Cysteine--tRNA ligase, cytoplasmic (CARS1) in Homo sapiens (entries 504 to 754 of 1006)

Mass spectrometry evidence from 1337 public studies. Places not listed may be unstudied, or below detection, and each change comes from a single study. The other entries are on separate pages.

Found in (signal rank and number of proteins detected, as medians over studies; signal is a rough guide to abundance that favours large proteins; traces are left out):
Caki-1 cells: rank 1200 of 3400 (1 study)
occipital cortex: rank 1300 of 3800 (1 study)
iPSC-derived macrophages: rank 1400 of 4500 (4 studies, 1200 to 2000)
LGG275 astrocytoma cells: rank 1500 of 5300 (1 study)
breast tumor: rank 1300 of 4100 (7 studies, 1000 to 3100)
primary hepatocytes: rank 1500 of 5400 (2 studies, 1400 to 1600)
Capan-2 cells: rank 1000 of 2400 (3 studies, 820 to 1300)
iPSC-derived retinal pigment epithelium: rank 1800 of 7600 (1 study)
temporal lobe: rank 1300 of 3800 (1 study)
HK-2 cells (Homo sapiens with Severe acute respiratory syndrome coronavirus 2): rank 1400 of 4300 (1 study)
lung microvascular endothelial cells: rank 1400 of 4600 (1 study)
epidermis: rank 910 of 1900 (1 study)
neuroblastoma cells: rank 1300 of 3800 (1 study)
HSB-2 cells: rank 1200 of 3300 (1 study)
SW48 cells: rank 1200 of 3400 (1 study)
HEL cells: rank 1600 of 5500 (1 study)
NB4 cells: rank 1500 of 4900 (2 studies, 1300 to 1600)
esophagus: rank 1600 of 5800 (3 studies, 880 to 1800)
olfactory neuroepithelial cells: rank 1200 of 2900 (1 study)
cerebellum: rank 1300 of 3700 (5 studies, 700 to 1600)
SK-OV-3 cells: rank 1400 of 4400 (4 studies, 780 to 2600)
pancreatic stroma: rank 960 of 2000 (1 study)
Expi293F cells: rank 1200 of 3400 (1 study)
epithelial cells: rank 1200 of 2900 (1 study)
ovarian tumor: rank 1800 of 7300 (3 studies, 1200 to 2000)
U251 cells: rank 1600 of 5400 (3 studies, 1100 to 2000)
HSMM-C3 cells: rank 1400 of 4100 (1 study)
OCI-AML3 cells: rank 1500 of 5100 (2 studies, 1400 to 1700)
CD3+ T cells: rank 1200 of 3100 (1 study)
oral squamous cell carcinoma: rank 1500 of 4600 (1 study)
RCC4 cells: rank 1700 of 6300 (1 study)
olfactory mucosa: rank 1300 of 3300 (1 study)
trigeminal ganglion: rank 1000 of 2300 (1 study)
SNU-387 cells: rank 1700 of 6300 (2 studies, 1600 to 1900)
NCI-H2030 cells: rank 1600 of 5600 (2 studies, 1400 to 1900)
leukemic stem/progenitor cells: rank 1900 of 7800 (1 study)
LOUCY cells: rank 1300 of 3600 (1 study)
NUGC cells: rank 1000 of 2200 (1 study)
OVCAR-3 cells: rank 2000 of 8700 (2 studies, 1400 to 2700)
tonsil: rank 1600 of 5000 (1 study)
blood neutrophils: rank 1400 of 4000 (7 studies, 540 to 2200)
colon organoids: rank 1500 of 4800 (2 studies, 1400 to 1700)
C3A cells: rank 1300 of 3400 (1 study)
MKN cells: rank 1100 of 2200 (1 study)
HMEC-1 cells: rank 1300 of 3300 (1 study)
olfactory bulb: rank 1200 of 3000 (2 studies, 1200 to 1300)
tear fluid: rank 1200 of 3000 (5 studies, 750 to 1700)
H226 cells: rank 1300 of 3100 (1 study)
melanoma: rank 1900 of 7300 (3 studies, 820 to 2700)
CD8+ T cell clones: rank 1200 of 2800 (1 study)
SF188 cells: rank 1200 of 2800 (1 study)
P12-ICHIKAWA cells: rank 1300 of 3300 (1 study)
parietal cortex: rank 1400 of 3700 (1 study)
CD34+ bone marrow cells: rank 1500 of 4100 (1 study)
jejunal enteroids: rank 1900 of 6700 (1 study)
skin-derived mast cells: rank 1500 of 4100 (1 study)
MOLT-16 cells: rank 1300 of 3400 (1 study)
NCI-H1650 cells: rank 1300 of 3300 (1 study)
granulosa cells: rank 1500 of 4000 (4 studies, 1400 to 1600)
ileum: rank 1400 of 3500 (1 study)
neutrophils: rank 1300 of 3100 (4 studies, 580 to 1700)
WPMY-1 cells: rank 1300 of 3100 (1 study)
CHP-212 cells: rank 1000 of 1900 (1 study)
acute myeloid leukemia cells: rank 1500 of 4300 (1 study)
HGEK-16 gingival keratinocytes (Homo sapiens with Aggregatibacter aphrophilus): rank 1300 of 3300 (1 study)
colon mucosa: rank 1400 of 3700 (4 studies, 1200 to 1600)
IMR-90 cells: rank 2000 of 7500 (1 study)
RD cells (Homo sapiens with Enterovirus A71): rank 1200 of 2600 (1 study)
heart left ventricle: rank 1900 of 6800 (2 studies, 1600 to 2300)
PL45 cells: rank 1200 of 2500 (1 study)
HGEK-16 gingival keratinocytes (Homo sapiens with Aggregatibacter actinomycetemcomitans): rank 1400 of 3300 (1 study)
QBI-293 cells: rank 2000 of 7000 (1 study)
lung tumor: rank 1600 of 4700 (5 studies, 490 to 2700)
liver: rank 1600 of 4700 (20 studies, middle half 1400 to 2100)
SCaBER cells: rank 1800 of 5400 (1 study)
B-ALL cells: rank 1000 of 1800 (1 study)
KARPAS-45 cells: rank 1400 of 3400 (1 study)
thrombus: rank 830 of 1200 (1 study)
induced hepatocytes: rank 1800 of 5900 (1 study)
kidney cortex: rank 1900 of 6200 (1 study)
HUVEC-CS cells: rank 1900 of 5900 (1 study)
bone marrow reticulocytes: rank 1000 of 1700 (1 study)
colorectal tumor: rank 1500 of 4000 (5 studies, 1200 to 1900)
iPSC-derived cardiomyocytes: rank 1600 of 4600 (8 studies, middle half 1300 to 1900)
gingival crevicular fluid (Homo sapiens with microbial community): rank 1200 of 2500 (1 study)
differentiated neurons: rank 1400 of 3200 (1 study)
HPDE cells: rank 1200 of 2500 (1 study)
pancreatic tumor epithelium: rank 1400 of 3200 (1 study)
HPB-ALL cells: rank 1400 of 3200 (1 study)
microglia: rank 2100 of 7200 (1 study)
OMM2.5 cells: rank 1400 of 3400 (1 study)
HFE cells: rank 1000 of 1700 (1 study)
adrenal gland: rank 2000 of 6300 (3 studies, 1700 to 2300)
HCC1937 cells: rank 1600 of 4100 (1 study)
NBL-S cells: rank 1600 of 3900 (1 study)
intervertebral disc: rank 930 of 1400 (1 study)
HepAD38 cells: rank 1600 of 4400 (1 study)
Hs 766T cells: rank 1200 of 2400 (2 studies, 1000 to 1400)
HepG2 cells: rank 1900 of 6000 (18 studies, middle half 1500 to 2400)
kidney tubulointerstitium: rank 2100 of 6800 (1 study)
HGEK-16 gingival keratinocytes (Homo sapiens with Aggregatibacter aphrophilus with Aggregatibacter actinomycetemcomitans): rank 1500 of 3300 (1 study)
SKOV3-IP1 cells: rank 2000 of 6300 (1 study)
SW1710 cells: rank 1300 of 2500 (1 study)
pancreatic tumor stroma: rank 1100 of 1900 (1 study)
NLF cells: rank 1500 of 3600 (1 study)
H1688 cells: rank 1200 of 2200 (1 study)
HCA2 fibroblasts: rank 1100 of 2000 (1 study)
mobilized peripheral blood CD34+ cells: rank 2300 of 8300 (1 study)
HCT-15 cells: rank 2000 of 5900 (2 studies, 1600 to 2300)
patient-derived glioblastoma cells: rank 1600 of 4100 (1 study)
high-grade glioma: rank 1700 of 4600 (1 study)
skin organoid epidermis: rank 2200 of 7100 (1 study)
epidermal keratinocytes: rank 1300 of 2500 (2 studies, 810 to 1800)
Caco-2 cells: rank 1900 of 5200 (5 studies, 1200 to 2400)
ovarian carcinoma: rank 1700 of 4400 (1 study)
pancreatic duct-like organoids: rank 1700 of 4200 (1 study)
pancreatic β-like cell spheroids: rank 1300 of 2400 (1 study)
jejunal enterocytes: rank 2000 of 6200 (1 study)
stratum corneum: rank 1500 of 3500 (1 study)
skin: rank 1500 of 3400 (9 studies, middle half 1100 to 1900)
meninges: rank 1400 of 2800 (2 studies, 800 to 1900)
ALL-SIL cells: rank 1500 of 3300 (1 study)
breast cell lines: rank 1300 of 2300 (1 study)
HCC827 cells: rank 1800 of 4500 (2 studies, 420 to 3100)
stem cell-derived islets: rank 1800 of 4700 (1 study)
telencephalic organoids: rank 2000 of 5900 (1 study)
monocytes: rank 1400 of 2900 (4 studies, 1200 to 1900)
T-REx-293 cells: rank 2200 of 7100 (2 studies, 1700 to 2800)
skin mast cells: rank 1400 of 2900 (1 study)
peripheral blood leukemia cells: rank 2000 of 5600 (3 studies, 1800 to 2500)
BT12 cells: rank 1300 of 2400 (1 study)
air-liquid interface bronchial epithelial cultures (Homo sapiens with Rhinovirus C): rank 1200 of 1900 (1 study)
H292 cells: rank 1100 of 1700 (1 study)
low-density neutrophils: rank 1500 of 3200 (1 study)
left atrium: rank 2000 of 5300 (1 study)
naive B cells: rank 1200 of 1800 (1 study)
OE33 cells: rank 1800 of 4600 (2 studies, 1200 to 2500)
monocyte-derived macrophages: rank 1900 of 5000 (8 studies, middle half 1300 to 2200)
EBC-1 cells: rank 2300 of 7100 (1 study)
occipital artery: rank 1800 of 4200 (1 study)
mitral valve: rank 1500 of 3000 (1 study)
vertebra: rank 2100 of 5700 (1 study)
metastatic tumor: rank 1200 of 2100 (1 study)
HGEK-16 gingival keratinocytes: rank 1500 of 3100 (1 study)
Burkitt lymphoma tumor: rank 1900 of 4900 (1 study)
hepatocyte spheroids: rank 1600 of 3200 (3 studies, 1400 to 1900)
infrarenal aorta: rank 1300 of 2300 (1 study)
brainstem organoids: rank 1500 of 3000 (1 study)
SK-N-SH cells (Homo sapiens with West Nile virus): rank 1600 of 3200 (1 study)
visceral adipose tissue: rank 1300 of 2400 (2 studies, 1300 to 1400)
hematopoietic stem cells: rank 1700 of 3500 (1 study)
BeWo b30 cells: rank 1800 of 4000 (1 study)
myospheres: rank 1400 of 2500 (1 study)
HepaRG cells: rank 1400 of 2300 (2 studies, 1200 to 1500)
adipose tissue mast cells: rank 1500 of 3000 (1 study)
HEK293 Flp-In cells: rank 2600 of 8400 (1 study)
KYSE-270 cells: rank 2600 of 8300 (1 study)
kidney: rank 1900 of 4200 (4 studies, 1300 to 2000)
transplanted colon organoids: rank 2000 of 4700 (1 study)
temporal artery: rank 1900 of 4200 (1 study)
SUP-T1 cells: rank 1500 of 2700 (2 studies, 1400 to 1600)
OCI-AML2 cells: rank 2100 of 5200 (2 studies, 1200 to 2900)
IMR-32 cells: rank 1600 of 3200 (1 study)
imBMEP-A cells: rank 1700 of 3500 (1 study)
neural stem cell spheroids: rank 1500 of 2600 (1 study)
prostate: rank 2000 of 4700 (2 studies, 1700 to 2200)
H1975 cells: rank 1600 of 3000 (1 study)
jejunal mucosa: rank 2300 of 6400 (1 study)
skull: rank 1900 of 4200 (2 studies, 1700 to 2100)
bone marrow leukemic blasts: rank 1400 of 2200 (1 study)
exocrine pancreas parenchyma: rank 1500 of 2500 (1 study)
SK-N-SH cells (Homo sapiens with Japanese encephalitis virus): rank 1700 of 3200 (1 study)
MUTZ-3 cells: rank 1900 of 4200 (1 study)
Huh7 xenograft tumor (Homo sapiens with Mus musculus): rank 2000 of 4400 (1 study)
craniopharyngioma: rank 1800 of 3600 (1 study)
soleus muscle: rank 2000 of 4700 (2 studies, 1900 to 2200)
myotubes: rank 1500 of 2500 (3 studies, 740 to 1600)
colorectal adenoma: rank 2200 of 5200 (2 studies, 2100 to 2200)
Merkel cell carcinoma xenograft tumor (Homo sapiens with Mus musculus): rank 3100 of 11000 (1 study)
colon goblet cells: rank 2500 of 6800 (1 study)
fibroblastic foci: rank 1600 of 2700 (1 study)
hepatocytes: rank 1900 of 4100 (7 studies, 1700 to 2700)
BE(2)-C cells: rank 2200 of 5400 (2 studies, 1800 to 2700)
dermis: rank 1500 of 2500 (2 studies, 1500 to 1600)
anus: rank 1500 of 2600 (1 study)
peripheral blood leukocytes: rank 2000 of 4100 (1 study)
femoral artery: rank 1900 of 3600 (1 study)
thymus: rank 1700 of 3100 (1 study)
tumor-associated macrophages: rank 2100 of 4700 (2 studies, 1200 to 3000)
OMM2.3 cells: rank 1800 of 3300 (1 study)
brain organoids (Homo sapiens with Oropouche virus): rank 2200 of 5200 (1 study)
786-O cells: rank 1500 of 2200 (1 study)
Flp-In 293 cells: rank 2700 of 7700 (1 study)
SUIT-2 cells: rank 1500 of 2300 (2 studies, 1400 to 1600)
lung adenocarcinoma cells: rank 2700 of 7100 (2 studies, 1700 to 3600)
SK-N-SH cells: rank 1800 of 3300 (1 study)
proximal tubular epithelial cells: rank 2500 of 6400 (1 study)
urinary bladder: rank 2200 of 4600 (1 study)
skeletal muscle: rank 1900 of 3700 (6 studies, 690 to 3100)
right atrium: rank 2300 of 5200 (2 studies, 2200 to 2400)
pancreatic ductal adenocarcinoma xenograft (Homo sapiens with Mus musculus): rank 1700 of 2800 (1 study)
KCNR cells: rank 3000 of 8700 (1 study)
pelvis: rank 2400 of 5400 (1 study)
iPSC-derived cardioids: rank 2200 of 4600 (1 study)
endometrium: rank 2000 of 4000 (1 study)
sensorimotor cortex: rank 1800 of 3200 (1 study)
OCI cells: rank 1800 of 2900 (1 study)
rectal cancer: rank 2100 of 4000 (1 study)
middle temporal gyrus: rank 1900 of 3200 (1 study)
VCaP cells: rank 2700 of 6300 (2 studies, 2400 to 3000)
VM-Cub-1 cells: rank 1600 of 2400 (1 study)
thyroid gland: rank 2200 of 4100 (2 studies, 1900 to 2400)
myocardium: rank 2600 of 6000 (1 study)
CHLA-266 cells: rank 1800 of 2700 (1 study)
skull bone marrow: rank 2200 of 4300 (1 study)
cardiac organoids: rank 2500 of 5100 (2 studies, 1900 to 3000)
skin tumor: rank 2800 of 6500 (1 study)
adipose-derived stem cells: rank 1900 of 3100 (1 study)
sonicate fluid: rank 1800 of 2700 (1 study)
MAST109 cells: rank 3300 of 8700 (1 study)
frontal lobe: rank 1900 of 3000 (1 study)
SEM cells: rank 3200 of 8100 (1 study)
aortic valve: rank 2200 of 3800 (1 study)
Mast97 cells: rank 3300 of 8700 (1 study)
honeycomb cyst airway: rank 2100 of 3500 (1 study)
H1944 cells: rank 1800 of 2700 (1 study)
peripheral blood AML blasts: rank 2700 of 5500 (1 study)
monocytes (Homo sapiens with Zika virus): rank 1900 of 2800 (1 study)
Huh-7 Lunet cells: rank 1900 of 2700 (1 study)
motor cortex: rank 2000 of 3000 (1 study)
left ventricle: rank 2600 of 5000 (5 studies, 2000 to 3200)
ACHN cells: rank 2100 of 3400 (1 study)
SK-N-BE(2)-C cells: rank 2500 of 4700 (1 study)
pelvis bone marrow: rank 2700 of 5500 (1 study)
bile duct: rank 2500 of 4600 (1 study)
circulating osteoprogenitor cells: rank 2000 of 2900 (1 study)
HD-MB03 cells: rank 2500 of 4300 (2 studies, 1700 to 3200)
Caki-2 cells: rank 2100 of 3300 (1 study)
VL-17A cells: rank 2900 of 6100 (1 study)
kidney tubules: rank 2600 of 5000 (1 study)
vertebra bone marrow: rank 2900 of 5400 (1 study)
heart: rank 2600 of 4400 (2 studies, 2400 to 2900)
PEO1 cells: rank 3200 of 6300 (1 study)
pheochromocytoma cells: rank 2400 of 3600 (1 study)
paraganglioma: rank 2400 of 3500 (1 study)
SK-MEL-239 cells: rank 2800 of 4700 (1 study)
right atrial appendage: rank 2600 of 3900 (1 study)
CuFi-5 cells: rank 2500 of 3700 (1 study)
interventricular septum: rank 3100 of 5400 (1 study)
nasal mucosa: rank 2700 of 4000 (1 study)
bronchoalveolar lavage fluid: rank 2900 of 4600 (1 study)